# Mus musculus Usp39 (Ubiquitin carboxyl-terminal hydrolase 39) [Q3TIX9] (entries 1 to 163 of 326)

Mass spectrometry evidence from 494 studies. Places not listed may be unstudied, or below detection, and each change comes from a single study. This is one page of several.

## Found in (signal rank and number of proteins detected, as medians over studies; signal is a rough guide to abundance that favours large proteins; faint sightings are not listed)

• MIN6 cells; rank 240 of 8300 (1 study)
• MH22a cells; rank 360 of 6300 (1 study)
• J774A.1 cells; rank 660 of 5900 (1 study)
• BMA3.1A7 cells; rank 640 of 5500 (1 study)
• spleen B cells; rank 680 of 5900 (2 studies, 640 to 730)
• activated B cells; rank 790 of 7800 (2 studies, 490 to 1100)
• blood myeloid cells; rank 790 of 6000 (1 study)
• intestinal crypts; rank 660 of 4100 (1 study)
• Th2 cells; rank 910 of 7200 (2 studies, 350 to 1500)
• MEF cells; rank 780 of 5100 (1 study)
• B cells; rank 920 of 6000 (3 studies, 750 to 970)
• orthotopic ovarian tumor; rank 370 of 930 (1 study)
• blood progenitor cells; rank 1100 of 8300 (1 study)
• marginal zone B cells; rank 890 of 4900 (1 study)
• CD8+ T cells; rank 1000 of 6600 (13 studies, middle half 910 to 1300)
• splenic marginal zone B cells; rank 900 of 4900 (1 study)
• N9 microglia; rank 1000 of 6300 (1 study)
• cytotoxic T cells; rank 1100 of 6600 (5 studies, 790 to 1400)
• LLC cells; rank 1000 of 5500 (1 study)
• retinal progenitor cells; rank 950 of 4700 (1 study)
• mast cells; rank 1200 of 6600 (1 study)
• dendritic cells; rank 340 of 560 (1 study)
• NSC-34 cells; rank 1200 of 6300 (1 study)
• bone marrow pro/pre-B cells; rank 940 of 4200 (1 study)
• dorsal root ganglion macrophages; rank 640 of 1900 (1 study)
• spermatogonia; rank 1100 of 5900 (2 studies, 760 to 1500)
• pluripotent stem cells; rank 1300 of 7000 (1 study)
• muscle stem cells; rank 1200 of 5900 (2 studies, 1000 to 1300)
• IMG microglial cells; rank 1300 of 7700 (2 studies, 800 to 1900)
• naive CD8+ T cells; rank 1100 of 4700 (2 studies, 760 to 1400)
• induced regulatory T cells; rank 950 of 3800 (1 study)
• embryo head; rank 1300 of 7400 (1 study)
• Ba/F3 cells; rank 1100 of 4900 (3 studies, 1100 to 1200)
• T cells; rank 1200 of 6100 (3 studies, 1100 to 2200)
• lung fibroblasts; rank 1300 of 7100 (1 study)
• thymus; rank 1400 of 7800 (3 studies, 1300 to 1900)
• neural progenitor cells; rank 1100 of 4600 (2 studies)
• colon epithelium (Mus musculus with Citrobacter rodentium); rank 1300 of 6300 (1 study)
• head; rank 1300 of 5800 (1 study)
• neural retina; rank 1300 of 6200 (2 studies, 1200 to 1400)
• B16-F10 cells; rank 1400 of 7400 (1 study)
• T-cell blasts; rank 1100 of 4100 (1 study)
• lineage-negative bone marrow cells; rank 1100 of 4000 (1 study)
• glomeruli; rank 1700 of 9700 (1 study)
• gastruloids; rank 1200 of 5000 (1 study)
• lung adenocarcinoma cells; rank 1300 of 5500 (1 study)
• naive CD4+ T cells; rank 1000 of 3500 (4 studies, 380 to 1400)
• intestinal organoids; rank 1300 of 5300 (2 studies)
• ML-1 cells; rank 1500 of 7000 (1 study)
• B16 cells; rank 1300 of 5600 (1 study)
• embryonic stem cells; rank 1300 of 5000 (23 studies, middle half 990 to 1700)
• preMegE bone marrow progenitors; rank 1200 of 4200 (1 study)
• forebrain; rank 1600 of 7600 (1 study)
• RAW264.7 cells; rank 1300 of 5300 (3 studies, 820 to 1500)
• nucleus pulposus; rank 1200 of 4300 (1 study)
• muscle satellite cells; rank 970 of 2700 (1 study)
• MutuDC cells; rank 1500 of 6400 (1 study)
• Neuro-2a cells; rank 1600 of 6900 (3 studies, 1400 to 2600)
• round spermatids; rank 1500 of 6100 (2 studies, 1400 to 1600)
• neocortex; rank 1400 of 5100 (1 study)
• neuroblastoma tumor; rank 1800 of 8200 (2 studies, 1700 to 1800)
• leukemia stem cells; rank 1500 of 6100 (2 studies, 1400 to 1600)
• preCFU-E bone marrow progenitors; rank 1300 of 4400 (1 study)
• activated CD4+ T cells; rank 1300 of 4600 (2 studies)
• bEnd.3 cells; rank 1400 of 5300 (2 studies, 1300 to 1600)
• lung neutrophils; rank 1300 of 4000 (2 studies, 1100 to 1400)
• spinal cord macrophages; rank 1800 of 8400 (1 study)
• neural stem cells; rank 1300 of 4000 (3 studies, 1200 to 1900)
• natural killer cells; rank 1400 of 4600 (2 studies, 1200 to 1500)
• microglia; rank 1500 of 5600 (10 studies, middle half 1400 to 1900)
• primary myoblasts; rank 1400 of 5000 (2 studies, 1400 to 1500)
• preosteoclasts; rank 1500 of 5600 (1 study)
• hepatoma cells; rank 1900 of 8600 (1 study)
• spermatocytes; rank 1700 of 7000 (1 study)
• glomerular endothelial cells; rank 1300 of 4000 (1 study)
• CLU177 cells; rank 1400 of 4100 (1 study)
• LM3 cells; rank 1600 of 5800 (1 study)
• cancer-associated fibroblasts; rank 1600 of 5500 (1 study)
• immortalized bone marrow-derived macrophages; rank 1500 of 5100 (3 studies, 950 to 1900)
• peritoneal mast cells; rank 1500 of 4700 (1 study)
• immortalized macrophages; rank 1500 of 4900 (1 study)
• CGR8 cells; rank 1700 of 6000 (1 study)
• fibroblasts; rank 1700 of 6400 (2 studies, 1200 to 2300)
• lymph node T cells; rank 1800 of 7000 (1 study)
• hematopoietic progenitor cells; rank 1800 of 6600 (1 study)
• pre-B cells; rank 1200 of 3000 (2 studies, 960 to 1400)
• CD4+ T cells; rank 1700 of 6100 (9 studies, middle half 1400 to 1800)
• intestinal epithelial cells; rank 1900 of 7300 (1 study)
• mIMCD-3 cells; rank 1600 of 5100 (2 studies, 1500 to 1700)
• somites; rank 1900 of 7500 (1 study)
• macrophages; rank 1700 of 5500 (2 studies, 1300 to 2000)
• blastocyst; rank 1600 of 5100 (2 studies, 1400 to 1800)
• Hoxb8-FL cells; rank 1200 of 2600 (1 study)
• bone marrow neutrophils; rank 1400 of 4000 (3 studies, 1400 to 2400)
• spleen; rank 1900 of 6600 (11 studies, middle half 1700 to 2100)
• peritoneal exudate cells; rank 1600 of 4700 (1 study)
• embryonic fibroblasts; rank 1700 of 5500 (23 studies, middle half 1500 to 2600)
• brain endothelial cells; rank 1600 of 4900 (4 studies, 1300 to 2000)
• spinal cord neural stem cells; rank 1700 of 5400 (1 study)
• anterior presomitic mesoderm; rank 2000 of 7500 (1 study)
• AML12 cells; rank 1800 of 5800 (2 studies)
• Hoxb8 progenitor cells; rank 1600 of 4800 (1 study)
• mesangial cells; rank 1400 of 3500 (1 study)
• KP-1 cells; rank 1400 of 3600 (1 study)
• Hepa 1-6 cells; rank 1800 of 6100 (2 studies, 1500 to 2200)
• C2C12 cells; rank 1900 of 6100 (2 studies, 1600 to 2100)
• podocytes; rank 1800 of 5500 (2 studies, 1600 to 2000)
• cardiac outflow tract; rank 1900 of 6200 (1 study)
• γδT17 cells; rank 1900 of 6100 (1 study)
• liver endothelial cells; rank 1600 of 4100 (1 study)
• mini-oocytes; rank 1900 of 6000 (1 study)
• kidney glomerulus; rank 2300 of 8800 (1 study)
• AML cells; rank 1800 of 5600 (1 study)
• E0771 cells; rank 1900 of 6000 (1 study)
• cortical astrocytes; rank 2000 of 6500 (1 study)
• spinal cord stem cell cultures; rank 1700 of 4900 (1 study)
• gastric epithelial cells; rank 1600 of 4400 (1 study)
• embryonic cerebral cortex; rank 2000 of 6200 (2 studies, 1400 to 2600)
• NIH-3T3 cells; rank 1800 of 4900 (7 studies, 1400 to 2900)
• blood basophils; rank 1500 of 3700 (1 study)
• iKras PDAC cells; rank 1800 of 5100 (1 study)
• bone marrow; rank 1700 of 4400 (4 studies, 1300 to 2200)
• cortical neurons; rank 2000 of 6000 (5 studies, 1000 to 2400)
• CT26 cells; rank 1200 of 2100 (1 study)
• RAW264.7 cells (Mus musculus with Streptococcus suis); rank 1400 of 2800 (1 study)
• posterior presomitic mesoderm; rank 2200 of 7400 (1 study)
• retina; rank 1800 of 4500 (9 studies, middle half 1500 to 2100)
• cortical cultures (Mus musculus with Human alphaherpesvirus 1); rank 1700 of 4100 (1 study)
• bone marrow monocytes; rank 1700 of 4100 (1 study)
• kidney medullary cells; rank 1700 of 4200 (1 study)
• Y1 cells; rank 1600 of 3400 (1 study)
• oocytes; rank 1900 of 4800 (2 studies, 1100 to 2700)
• Pfa1 embryonic fibroblasts; rank 1400 of 2800 (1 study)
• small cell lung cancer cells; rank 2100 of 5700 (1 study)
• Th17 cells; rank 1900 of 4600 (2 studies, 1000 to 2700)
• GT1-7 cells; rank 1800 of 4200 (1 study)
• cerebellum; rank 2200 of 6000 (7 studies, 1700 to 3100)
• alveolar macrophages; rank 1800 of 4000 (1 study)
• bone marrow-derived macrophages; rank 2200 of 5600 (10 studies, middle half 1900 to 2300)
• mammary tumor cells; rank 1500 of 2800 (2 studies, 1200 to 1900)
• glomerulus; rank 2100 of 5100 (4 studies, 1600 to 2400)
• Pfa1 cells; rank 1900 of 4100 (1 study)
• KPK cells; rank 1800 of 3700 (1 study)
• BV-2 cells; rank 2300 of 6000 (5 studies, 1300 to 2600)
• embryo; rank 2100 of 5400 (2 studies, 1200 to 3100)
• synovial fluid cells; rank 1600 of 3100 (1 study)
• pancreatic islets; rank 2500 of 7200 (4 studies, 2000 to 3400)
• cultured microglia; rank 2500 of 7000 (1 study)
• pancreas; rank 2600 of 7400 (2 studies, 2300 to 2800)
• activated T cells; rank 1400 of 2300 (1 study)
• testis; rank 2500 of 7200 (5 studies, 1500 to 3300)
• MPC3 cells; rank 1500 of 2500 (1 study)
• abscess interface (Mus musculus with Staphylococcus aureus); rank 1400 of 2200 (1 study)
• small intestine epithelium; rank 2000 of 4200 (2 studies, 1700 to 2300)
• colon (Mus musculus with Citrobacter rodentium); rank 2100 of 4700 (1 study)
• colon epithelial cells; rank 2100 of 4700 (5 studies, 1200 to 2600)
• lung; rank 2400 of 6300 (13 studies, middle half 2300 to 2700)
• cortical thymic epithelial cells; rank 1700 of 2900 (1 study)
• dentate gyrus granule cell layer; rank 1900 of 3700 (1 study)
• liver sinusoidal endothelial cells; rank 2500 of 6500 (1 study)
• jejunum; rank 2500 of 6700 (2 studies, 2400 to 2600)
• pancreatic cancer cells; rank 2600 of 7100 (1 study)
• lymph node fibroblastic reticular cells; rank 1600 of 2800 (1 study)